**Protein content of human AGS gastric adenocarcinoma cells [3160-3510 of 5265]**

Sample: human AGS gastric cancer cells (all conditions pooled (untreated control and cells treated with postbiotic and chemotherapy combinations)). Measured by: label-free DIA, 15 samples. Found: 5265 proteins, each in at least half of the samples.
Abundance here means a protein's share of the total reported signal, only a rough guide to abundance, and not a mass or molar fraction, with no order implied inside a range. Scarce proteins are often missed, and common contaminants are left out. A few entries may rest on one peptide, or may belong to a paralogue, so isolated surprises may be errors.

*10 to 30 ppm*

| symbol | accession | protein name |
| --- | --- | --- |
| AATF | Q9NY61 | Protein AATF |
| ABCB10 | Q9NRK6 | ATP-binding cassette sub-family B member 10, mitochondrial |
| ABCB6 | Q9NP58 | ATP-binding cassette sub-family B member 6 |
| ABT1 | Q9ULW3 | Activator of basal transcription 1 |
| ACACA | Q13085 | Acetyl-CoA carboxylase 1 |
| ACOX3 | O15254 | Peroxisomal acyl-coenzyme A oxidase 3 |
| ADAM15 | Q13444 | Disintegrin and metalloproteinase domain-containing protein 15 |
| ADGRA1 | Q86SQ6 | Adhesion G protein-coupled receptor A1 |
| ADO | Q96SZ5 | 2-aminoethanethiol dioxygenase |
| ADSL | P30566 | Adenylosuccinate lyase |
| AFDN | P55196 | Afadin |
| AFG2A | Q8NB90 | ATPase family gene 2 protein homolog A |
| AGFG1 | P52594 | Arf-GAP domain and FG repeat-containing protein 1 |
| AGO1 | Q9UL18 | Protein argonaute-1 |
| AGTRAP | Q6RW13 | Type-1 angiotensin II receptor-associated protein |
| AK6 | Q9Y3D8 | Adenylate kinase isoenzyme 6 |
| AKAP17A | Q02040 | A-kinase anchor protein 17A |
| AKAP8L | Q9ULX6 | A-kinase anchor protein 8-like |
| ALDH5A1 | P51649 | Succinate-semialdehyde dehydrogenase, mitochondrial |
| ANKRD1 | Q15327 | Ankyrin repeat domain-containing protein 1 |
| ANPEP | P15144 | Aminopeptidase N |
| ANXA9 | O76027 | Annexin A9 |
| APOO | Q9BUR5 | MICOS complex subunit MIC26 |
| ARFGAP3 | Q9NP61 | ADP-ribosylation factor GTPase-activating protein 3 |
| ARFGEF1 | Q9Y6D6 | Brefeldin A-inhibited guanine nucleotide-exchange protein 1 |
| ARHGAP12 | Q8IWW6 | Rho GTPase-activating protein 12 |
| ARHGAP17 | Q68EM7 | Rho GTPase-activating protein 17 |
| ARHGAP26 | Q9UNA1 | Rho GTPase-activating protein 26 |
| ARHGAP35 | Q9NRY4 | Rho GTPase-activating protein 35 |
| ARHGEF7 | Q14155 | Rho guanine nucleotide exchange factor 7 |
| ARMT1 | Q9H993 | Damage-control phosphatase ARMT1 |
| ASCC3 | Q8N3C0 | Activating signal cointegrator 1 complex subunit 3 |
| ASL | P04424 | Argininosuccinate lyase |
| ASMTL | O95671 | Probable bifunctional dTTP/UTP pyrophosphatase/methyltransferase protein |
| ATF3 | P18847 | Cyclic AMP-dependent transcription factor ATF-3 |
| ATP11A | P98196 | Phospholipid-transporting ATPase IH |
| ATP2C1 | P98194 | Calcium-transporting ATPase type 2C member 1 |
| BAG5 | Q9UL15 | BAG family molecular chaperone regulator 5 |
| BCKDK | O14874 | Branched-chain alpha-ketoacid dehydrogenase kinase |
| BCS1L | Q9Y276 | Mitochondrial chaperone BCS1 |
| BRCC3 | P46736 | Lys-63-specific deubiquitinase BRCC36 |
| BRD2 | P25440 | Bromodomain-containing protein 2 |
| C8orf33 | Q9H7E9 | UPF0488 protein C8orf33 |
| CALB1 | P05937 | Calbindin |
| CALCOCO1 | Q9P1Z2 | Calcium-binding and coiled-coil domain-containing protein 1 |
| CASP8 | Q14790 | Caspase-8 |
| CC2D1B | Q5T0F9 | Coiled-coil and C2 domain-containing protein 1B |
| CCDC22 | O60826 | Coiled-coil domain-containing protein 22 |
| CCN2 | P29279 | CCN family member 2 |
| CD99 | P14209 | CD99 antigen |
| CHURC1 | Q8WUH1 | Protein Churchill |
| CIAO2B | Q9Y3D0 | Cytosolic iron-sulfur assembly component 2B |
| CLASP1 | Q7Z460 | CLIP-associating protein 1 |
| CLDN7 | O95471 | Claudin-7 |
| CLPB | Q9H078 | Mitochondrial disaggregase |
| CMC2 | Q9NRP2 | COX assembly mitochondrial protein 2 homolog |
| COMMD4 | Q9H0A8 | COMM domain-containing protein 4 |
| COMMD5 | Q9GZQ3 | COMM domain-containing protein 5 |
| COMMD9 | Q9P000 | COMM domain-containing protein 9 |
| COX17 | Q14061 | Cytochrome c oxidase copper chaperone |
| CRB2 | Q5IJ48 | Protein crumbs homolog 2 |
| CRELD1 | Q96HD1 | Protein disulfide isomerase CRELD1 |
| CRIPT | Q9P021 | Cysteine-rich PDZ-binding protein |
| CTNNBIP1 | Q9NSA3 | Beta-catenin-interacting protein 1 |
| CTTNBP2NL | Q9P2B4 | CTTNBP2 N-terminal-like protein |
| CUL1 | Q13616 | Cullin-1 |
| DAGLB | Q8NCG7 | Diacylglycerol lipase-beta |
| DCTN6 | O00399 | Dynactin subunit 6 |
| DDX10 | Q13206 | Probable ATP-dependent RNA helicase DDX10 |
| DDX20 | Q9UHI6 | Probable ATP-dependent RNA helicase DDX20 |
| DESI1 | Q6ICB0 | Desumoylating isopeptidase 1 |
| DHPS | P49366 | Deoxyhypusine synthase |
| DHX36 | Q9H2U1 | ATP-dependent DNA/RNA helicase DHX36 |
| DIMT1 | Q9UNQ2 | Dimethyladenosine transferase |
| DNAJC16 | Q9Y2G8 | DnaJ homolog subfamily C member 16 |
| DNMT1 | P26358 | DNA (cytosine-5)-methyltransferase 1 |
| DOCK9 | Q9BZ29 | Dedicator of cytokinesis protein 9 |
| DRAP1 | Q14919 | Dr1-associated corepressor |
| EGLN1 | Q9GZT9 | Egl nine homolog 1 |
| EPDR1 | Q9UM22 | Mammalian ependymin-related protein 1 |
| EPHA1 | P21709 | Ephrin type-A receptor 1 |
| EPN1 | Q9Y6I3 | Epsin-1 |
| EPS15 | P42566 | Epidermal growth factor receptor substrate 15 |
| ERAP1 | Q9NZ08 | Endoplasmic reticulum aminopeptidase 1 |
| ERAP2 | Q6P179 | Endoplasmic reticulum aminopeptidase 2 |
| ERGIC2 | Q96RQ1 | Endoplasmic reticulum-Golgi intermediate compartment protein 2 |
| EXOC8 | Q8IYI6 | Exocyst complex component 8 |
| FAM133B/FAM133A | Q5BKY9 | Protein FAM133B |
| FAM136A | Q96C01 | Protein FAM136A |
| FAM91A1 | Q658Y4 | Protein FAM91A1 |
| FDFT1 | P37268 | Squalene synthase |
| FHIP2A | Q5W0V3 | FHF complex subunit HOOK interacting protein 2A |
| FHOD1 | Q9Y613 | FH1/FH2 domain-containing protein 1 |
| FN3KRP | Q9HA64 | Ketosamine-3-kinase |
| FTO | Q9C0B1 | Alpha-ketoglutarate-dependent dioxygenase FTO |
| GABARAPL2 | P60520 | Gamma-aminobutyric acid receptor-associated protein-like 2 |
| GATAD2B | Q8WXI9 | Transcriptional repressor p66-beta |
| GDE1 | Q9NZC3 | Glycerophosphodiester phosphodiesterase 1 |
| GHDC | Q8N2G8 | GH3 domain-containing protein |
| GLA | P06280 | Alpha-galactosidase A |
| GLMN | Q92990 | Glomulin |
| GNG10 | P50151 | Guanine nucleotide-binding protein G(I)/G(S)/G(O) subunit gamma-10 |
| GOLGA2 | Q08379 | Golgin subfamily A member 2 |
| GOLM2 | Q6P4E1 | Protein GOLM2 |
| GOLPH3L | Q9H4A5 | Golgi phosphoprotein 3-like |
| GOSR1 | O95249 | Golgi SNAP receptor complex member 1 |
| GPR89A/GPR89B | B7ZAQ6 | Golgi pH regulator A |
| GTF2E2 | P29084 | Transcription initiation factor IIE subunit beta |
| GTF3C1 | Q12789 | General transcription factor 3C polypeptide 1 |
| GTF3C4 | Q9UKN8 | General transcription factor 3C polypeptide 4 |
| HNMT | P50135 | Histamine N-methyltransferase |
| HNRNPLL | Q8WVV9 | Heterogeneous nuclear ribonucleoprotein L-like |
| HOOK2 | Q96ED9 | Protein Hook homolog 2 |
| HOOK3 | Q86VS8 | Protein Hook homolog 3 |
| IAH1 | Q2TAA2 | Isoamyl acetate-hydrolyzing esterase 1 homolog |
| IFIT1 | P09914 | Antiviral innate immune response effector IFIT1 |
| IGFL2 | Q6UWQ7 | Insulin growth factor-like family member 2 |
| IMP4 | Q96G21 | U3 small nucleolar ribonucleoprotein protein IMP4 |
| INTS14 | Q96SY0 | Integrator complex subunit 14 |
| INTS3 | Q68E01 | Integrator complex subunit 3 |
| INTS4 | Q96HW7 | Integrator complex subunit 4 |
| IQCB1 | Q15051 | IQ calmodulin-binding motif-containing protein 1 |
| IRF2BP1 | Q8IU81 | Interferon regulatory factor 2-binding protein 1 |
| IRF2BP2 | Q7Z5L9 | Interferon regulatory factor 2-binding protein 2 |
| ITFG1 | Q8TB96 | T-cell immunomodulatory protein |
| ITGA5 | P08648 | Integrin alpha-5 |
| ITPK1 | Q13572 | Inositol-tetrakisphosphate 1-kinase |
| KCTD5 | Q9NXV2 | BTB/POZ domain-containing protein KCTD5 |
| KIAA0319L | Q8IZA0 | Dyslexia-associated protein KIAA0319-like protein |
| KIF22 | Q14807 | Kinesin-like protein KIF22 |
| KLHL11 | Q9NVR0 | Kelch-like protein 11 |
| KLHL40 | Q2TBA0 | Kelch-like protein 40 |
| KPNA1 | P52294 | Importin subunit alpha-5 |
| LARP4 | Q71RC2 | La-related protein 4 |
| LARP7 | Q4G0J3 | La-related protein 7 |
| LEO1 | Q8WVC0 | RNA polymerase-associated protein LEO1 |
| LGALSL | Q3ZCW2 | Galectin-related protein |
| LNPK | Q9C0E8 | Endoplasmic reticulum junction formation protein lunapark |
| LRIF1 | Q5T3J3 | Ligand-dependent nuclear receptor-interacting factor 1 |
| LTN1 | O94822 | E3 ubiquitin-protein ligase listerin |
| LUC7L3 | O95232 | Luc7-like protein 3 |
| LYRM4 | Q9HD34 | LYR motif-containing protein 4 |
| LYZ | P61626 | Lysozyme C |
| LZIC | Q8WZA0 | Protein LZIC |
| MAGEA3 | P43357 | Melanoma-associated antigen 3 |
| MAGI1 | Q96QZ7 | Membrane-associated guanylate kinase, WW and PDZ domain-containing protein 1 |
| MAP2K4 | P45985 | Dual specificity mitogen-activated protein kinase kinase 4 |
| MAP3K20 | Q9NYL2 | Mitogen-activated protein kinase kinase kinase 20 |
| MAP3K7 | O43318 | Mitogen-activated protein kinase kinase kinase 7 |
| MAPRE2 | Q15555 | Microtubule-associated protein RP/EB family member 2 |
| MAX | P61244 | Protein max |
| MCRIP1 | C9JLW8 | Mapk-regulated corepressor-interacting protein 1 |
| ME3 | Q16798 | NADP-dependent malic enzyme, mitochondrial |
| MEMO1 | Q9Y316 | Protein MEMO1 |
| METAP2 | P50579 | Methionine aminopeptidase 2 |
| METTL3 | Q86U44 | N(6)-adenosine-methyltransferase catalytic subunit METTL3 |
| MFGE8 | Q08431 | Lactadherin |
| MGLL | Q99685 | Monoglyceride lipase |
| MIEF1 | L0R8F8 | Mitochondrial ribosome and complex I assembly factor AltMIEF1 |
| MINPP1 | Q9UNW1 | Multiple inositol polyphosphate phosphatase 1 |
| MIOS | Q9NXC5 | GATOR2 complex protein MIOS |
| MLF2 | Q15773 | Myeloid leukemia factor 2 |
| MRPL10 | Q7Z7H8 | Large ribosomal subunit protein uL10m |
| MRPL30 | Q8TCC3 | Large ribosomal subunit protein uL30m |
| MRPL53 | Q96EL3 | Large ribosomal subunit protein mL53 |
| MRPS15 | P82914 | Small ribosomal subunit protein uS15m |
| MRPS21 | P82921 | Small ribosomal subunit protein bS21m |
| MRPS33 | Q9Y291 | Small ribosomal subunit protein mS33 |
| MRRF | Q96E11 | Ribosome-recycling factor, mitochondrial |
| MT-ND3 | P03897 | NADH-ubiquinone oxidoreductase chain 3 |
| MVD | P53602 | Diphosphomevalonate decarboxylase |
| MYD88 | Q99836 | Myeloid differentiation primary response protein MyD88 |
| NAA20 | P61599 | N-alpha-acetyltransferase 20 |
| NAA35 | Q5VZE5 | N-alpha-acetyltransferase 35, NatC auxiliary subunit |
| NACC1 | Q96RE7 | Nucleus accumbens-associated protein 1 |
| NADK2 | Q4G0N4 | NAD kinase 2, mitochondrial |
| NCBP3 | Q53F19 | Nuclear cap-binding protein subunit 3 |
| NDUFAF4 | Q9P032 | NADH dehydrogenase [ubiquinone] 1 alpha subcomplex assembly factor 4 |
| NDUFB7 | P17568 | NADH dehydrogenase [ubiquinone] 1 beta subcomplex subunit 7 |
| NDUFS6 | O75380 | NADH dehydrogenase [ubiquinone] iron-sulfur protein 6, mitochondrial |
| NECAP2 | Q9NVZ3 | Adaptin ear-binding coat-associated protein 2 |
| NEK9 | Q8TD19 | Serine/threonine-protein kinase Nek9 |
| NELFA | Q9H3P2 | Negative elongation factor A |
| NELFB | Q8WX92 | Negative elongation factor B |
| NEU1 | Q99519 | Sialidase-1 |
| NGDN | Q8NEJ9 | Neuroguidin |
| NIPSNAP3A | Q9UFN0 | Protein NipSnap homolog 3A |
| NKAP | Q8N5F7 | NF-kappa-B-activating protein |
| NKRF | O15226 | NF-kappa-B-repressing factor |
| NMD3 | Q96D46 | 60S ribosomal export protein NMD3 |
| NOL10 | Q9BSC4 | Nucleolar protein 10 |
| NPEPL1 | Q8NDH3 | Probable aminopeptidase NPEPL1 |
| NSA2 | O95478 | Ribosome biogenesis protein NSA2 homolog |
| NT5C3A | Q9H0P0 | Cytosolic 5'-nucleotidase 3A |
| NUDCD2 | Q8WVJ2 | NudC domain-containing protein 2 |
| NUP188 | Q5SRE5 | Nucleoporin NUP188 |
| OAS1 | P00973 | 2'-5'-oligoadenylate synthase 1 |
| OCLN | Q16625 | Occludin |
| ORC2 | Q13416 | Origin recognition complex subunit 2 |
| ORMDL3 | Q8N138 | ORM1-like protein 3 |
| OSBPL9 | Q96SU4 | Oxysterol-binding protein-related protein 9 |
| OXSM | Q9NWU1 | 3-oxoacyl-[acyl-carrier-protein] synthase, mitochondrial |
| PABIR2 | Q7Z309 | PABIR family member 2 |
| PANX1 | Q96RD7 | Pannexin-1 |
| PCCA | P05165 | Propionyl-CoA carboxylase alpha chain, mitochondrial |
| PCID2 | Q5JVF3 | PCI domain-containing protein 2 |
| PDP1 | Q9P0J1 | [Pyruvate dehydrogenase [acetyl-transferring]]-phosphatase 1, mitochondrial |
| PELP1 | Q8IZL8 | Proline-, glutamic acid- and leucine-rich protein 1 |
| PHC2 | Q8IXK0 | Polyhomeotic-like protein 2 |
| PHLDB2 | Q86SQ0 | Pleckstrin homology-like domain family B member 2 |
| PIGT | Q969N2 | GPI-anchor transamidase component PIGT |
| PIH1D1 | Q9NWS0 | PIH1 domain-containing protein 1 |
| PIR | O00625 | Pirin |
| PLCB3 | Q01970 | 1-phosphatidylinositol 4,5-bisphosphate phosphodiesterase beta-3 |
| PLEK2 | Q9NYT0 | Pleckstrin-2 |
| POLR2A | P24928 | DNA-directed RNA polymerase II subunit RPB1 |
| POLR2J/POLR2J3 | P52435 | DNA-directed RNA polymerase II subunit RPB11-a |
| POP4 | O95707 | Ribonuclease P protein subunit p29 |
| PPFIA1 | Q13136 | Liprin-alpha-1 |
| PPHLN1 | Q8NEY8 | Periphilin-1 |
| PPIE | Q9UNP9 | Peptidyl-prolyl cis-trans isomerase E |
| PPIL4 | Q8WUA2 | Peptidyl-prolyl cis-trans isomerase-like 4 |
| PREPL | Q4J6C6 | Prolyl endopeptidase-like |
| PRMT3 | O60678 | Protein arginine N-methyltransferase 3 |
| PRPSAP1 | Q14558 | Phosphoribosyl pyrophosphate synthase-associated protein 1 |
| PRRC2A | P48634 | Protein PRRC2A |
| PSEN1 | P49768 | Presenilin-1 |
| PSMB8 | P28062 | Proteasome subunit beta type-8 |
| PSMB9 | P28065 | Proteasome subunit beta type-9 |
| PTPN12 | Q05209 | Tyrosine-protein phosphatase non-receptor type 12 |
| PTPN2 | P17706 | Tyrosine-protein phosphatase non-receptor type 2 |
| PUS1 | Q9Y606 | Pseudouridylate synthase 1 homolog |
| QSOX2 | Q6ZRP7 | Sulfhydryl oxidase 2 |
| RAB22A | Q9UL26 | Ras-related protein Rab-22A |
| RAB23 | Q9ULC3 | Ras-related protein Rab-23 |
| RAB27A | P51159 | Ras-related protein Rab-27A |
| RAB4B | P61018 | Ras-related protein Rab-4B |
| RABGGTB | P53611 | Geranylgeranyl transferase type-2 subunit beta |
| RALGAPB | Q86X10 | Ral GTPase-activating protein subunit beta |
| RAVER1 | Q8IY67 | Ribonucleoprotein PTB-binding 1 |
| RBM12B | Q8IXT5 | RNA-binding protein 12B |
| RBM34 | P42696 | RNA-binding protein 34 |
| RBM38 | Q9H0Z9 | RNA-binding protein 38 |
| RBM47 | A0AV96 | RNA-binding protein 47 |
| RIDA | P52758 | 2-iminobutanoate/2-iminopropanoate deaminase |
| RIGI | O95786 | Antiviral innate immune response receptor RIG-I |
| RNASEH2C | Q8TDP1 | Ribonuclease H2 subunit C |
| RNASET2 | O00584 | Ribonuclease T2 |
| RNF181 | Q9P0P0 | E3 ubiquitin-protein ligase RNF181 |
| RPAP3 | Q9H6T3 | RNA polymerase II-associated protein 3 |
| RPF2 | Q9H7B2 | Ribosome production factor 2 homolog |
| RPIA | P49247 | Ribose-5-phosphate isomerase |
| RRAS2 | P62070 | Ras-related protein R-Ras2 |
| RRP8 | O43159 | Ribosomal RNA-processing protein 8 |
| RTN2 | O75298 | Reticulon-2 |
| RYBP | Q8N488 | RING1 and YY1-binding protein |
| SDAD1 | Q9NVU7 | Protein SDA1 homolog |
| SDR39U1 | Q9NRG7 | Epimerase family protein SDR39U1 |
| SEMA3B | Q13214 | Semaphorin-3B |
| SFSWAP | Q12872 | Splicing factor, suppressor of white-apricot homolog |
| SGTB | Q96EQ0 | Small glutamine-rich tetratricopeptide repeat-containing protein beta |
| SHKBP1 | Q8TBC3 | SH3KBP1-binding protein 1 |
| SLIT1 | O75093 | Slit homolog 1 protein |
| SLX9 | Q9NSI2 | Ribosome biogenesis protein SLX9 homolog |
| SMARCB1 | Q12824 | SWI/SNF-related matrix-associated actin-dependent regulator of chromatin subfamily B member 1 |
| SMARCE1 | Q969G3 | SWI/SNF-related matrix-associated actin-dependent regulator of chromatin subfamily E member 1 |
| SMTN | P53814 | Smoothelin |
| SNTB1 | Q13884 | Beta-1-syntrophin |
| SNTB2 | Q13425 | Beta-2-syntrophin |
| SPG21 | Q9NZD8 | Maspardin |
| SPPL2A | Q8TCT8 | Signal peptide peptidase-like 2A |
| SPRYD7 | Q5W111 | SPRY domain-containing protein 7 |
| SQSTM1 | Q13501 | Sequestosome-1 |
| SRGAP2 | O75044 | SLIT-ROBO Rho GTPase-activating protein 2 |
| SRPK1 | Q96SB4 | SRSF protein kinase 1 |
| SRPK2 | P78362 | SRSF protein kinase 2 |
| SRSF5 | Q13243 | Serine/arginine-rich splicing factor 5 |
| SSU72 | Q9NP77 | RNA polymerase II subunit A C-terminal domain phosphatase SSU72 |
| STAM | Q92783 | Signal transducing adapter molecule 1 |
| STAMBP | O95630 | STAM-binding protein |
| STK38 | Q15208 | Serine/threonine-protein kinase 38 |
| STK4 | Q13043 | Serine/threonine-protein kinase 4 |
| STRBP | Q96SI9 | Spermatid perinuclear RNA-binding protein |
| STRIP1 | Q5VSL9 | Striatin-interacting protein 1 |
| SUMF1 | Q8NBK3 | Formylglycine-generating enzyme |
| TAX1BP1 | Q86VP1 | Tax1-binding protein 1 |
| TEDDM1 | Q5T9Z0 | Transmembrane epididymal protein 1 |
| TERF2IP | Q9NYB0 | Telomeric repeat-binding factor 2-interacting protein 1 |
| TEX10 | Q9NXF1 | Testis-expressed protein 10 |
| TEX264 | Q9Y6I9 | Testis-expressed protein 264 |
| TFB1M | Q8WVM0 | Dimethyladenosine transferase 1, mitochondrial |
| TFF1 | P04155 | Trefoil factor 1 |
| TGM2 | P21980 | Protein-glutamine gamma-glutamyltransferase 2 |
| THOC5 | Q13769 | THO complex subunit 5 |
| TIMM22 | Q9Y584 | Mitochondrial import inner membrane translocase subunit Tim22 |
| TIMM8A | O60220 | Mitochondrial import inner membrane translocase subunit Tim8 A |
| TMED3 | Q9Y3Q3 | Transmembrane emp24 domain-containing protein 3 |
| TMEM165 | Q9HC07 | Putative divalent cation/proton antiporter TMEM165 |
| TMT1B | Q6UX53 | Thiol S-methyltransferase TMT1B |
| TMTC3 | Q6ZXV5 | Protein O-mannosyl-transferase TMTC3 |
| TMX4 | Q9H1E5 | Thioredoxin-related transmembrane protein 4 |
| TOR1A | O14656 | Torsin-1A |
| TRADD | Q15628 | Tumor necrosis factor receptor type 1-associated DEATH domain protein |
| TRAPPC2/TRAPPC2B | P0DI81 | Trafficking protein particle complex subunit 2 |
| TRAPPC6B | Q86SZ2 | Trafficking protein particle complex subunit 6B |
| TRIM29 | Q14134 | Tripartite motif-containing protein 29 |
| TRIP13 | Q15645 | Pachytene checkpoint protein 2 homolog |
| TRMT5 | Q32P41 | tRNA (guanine(37)-N(1))-methyltransferase |
| TRMT61A | Q96FX7 | tRNA (adenine(58)-N(1))-methyltransferase catalytic subunit TRMT61A |
| TSPAN1 | O60635 | Tetraspanin-1 |
| TSPYL1 | Q9H0U9 | Testis-specific Y-encoded-like protein 1 |
| TTC38 | Q5R3I4 | Tetratricopeptide repeat protein 38 |
| TUBGCP2 | Q9BSJ2 | Gamma-tubulin complex component 2 |
| TUFT1 | Q9NNX1 | Tuftelin |
| TYMS | P04818 | Thymidylate synthase |
| UBE2A | P49459 | Ubiquitin-conjugating enzyme E2 A |
| UBE2C | O00762 | Ubiquitin-conjugating enzyme E2 C |
| UBE2O | Q9C0C9 | (E3-independent) E2 ubiquitin-conjugating enzyme |
| UBE3A | Q05086 | Ubiquitin-protein ligase E3A |
| UBL4A | P11441 | Ubiquitin-like protein 4A |
| UBXN7 | O94888 | UBX domain-containing protein 7 |
| UCK2 | Q9BZX2 | Uridine-cytidine kinase 2 |
| UFSP2 | Q9NUQ7 | Ufm1-specific protease 2 |
| UHRF1 | Q96T88 | E3 ubiquitin-protein ligase UHRF1 |
| UPF2 | Q9HAU5 | Regulator of nonsense transcripts 2 |
| USP17L5/USP17L15/USP17L12/… | A8MUK1 | Ubiquitin carboxyl-terminal hydrolase 17-like protein 5 |
| USP4 | Q13107 | Ubiquitin carboxyl-terminal hydrolase 4 |
| USP47 | Q96K76 | Ubiquitin carboxyl-terminal hydrolase 47 |
| USP48 | Q86UV5 | Ubiquitin carboxyl-terminal hydrolase 48 |
| USP8 | P40818 | Ubiquitin carboxyl-terminal hydrolase 8 |
| UTP11 | Q9Y3A2 | Probable U3 small nucleolar RNA-associated protein 11 |
| UTP25 | Q68CQ4 | U3 small nucleolar RNA-associated protein 25 homolog |
| VMA12 | Q8N511 | Vacuolar ATPase assembly protein VMA12 |
| VMA22 | Q96NT0 | Vacuolar ATPase assembly protein VMA22 |
| VPS33A | Q96AX1 | Vacuolar protein sorting-associated protein 33A |
| VPS36 | Q86VN1 | Vacuolar protein-sorting-associated protein 36 |
| VPS52 | Q8N1B4 | Vacuolar protein sorting-associated protein 52 homolog |
| VTI1B | Q9UEU0 | Vesicle transport through interaction with t-SNAREs homolog 1B |
| WBP4 | O75554 | WW domain-binding protein 4 |
| WDHD1 | O75717 | WD repeat and HMG-box DNA-binding protein 1 |
| WDR46 | O15213 | WD repeat-containing protein 46 |
| WDR55 | Q9H6Y2 | WD repeat-containing protein 55 |
| WDR6 | Q9NNW5 | tRNA (34-2'-O)-methyltransferase regulator WDR6 |
| WIPF2 | Q8TF74 | WAS/WASL-interacting protein family member 2 |
| XAB2 | Q9HCS7 | Pre-mRNA-splicing factor SYF1 |
| XPNPEP3 | Q9NQH7 | Xaa-Pro aminopeptidase 3 |
| YIF1B | Q5BJH7 | Protein YIF1B |
| YRDC | Q86U90 | Threonylcarbamoyl-AMP synthase |
| ZBTB10 | Q96DT7 | Zinc finger and BTB domain-containing protein 10 |
| ZBTB8OS | Q8IWT0 | Protein archease |
| ZC3H4 | Q9UPT8 | Zinc finger CCCH domain-containing protein 4 |